Title: Zfand1, AN1-type zinc finger protein 1, Rattus norvegicus

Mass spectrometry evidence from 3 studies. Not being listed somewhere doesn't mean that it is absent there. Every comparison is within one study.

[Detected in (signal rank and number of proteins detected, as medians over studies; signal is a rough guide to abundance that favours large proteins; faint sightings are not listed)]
  heart primordium | #4400 of 7200 (1 study)
  frontal cortex | #4400 of 6700 (1 study)
  primitive heart tube | #4600 of 7100 (1 study)
  INS-1E cells | #7000 of 10000 (1 study)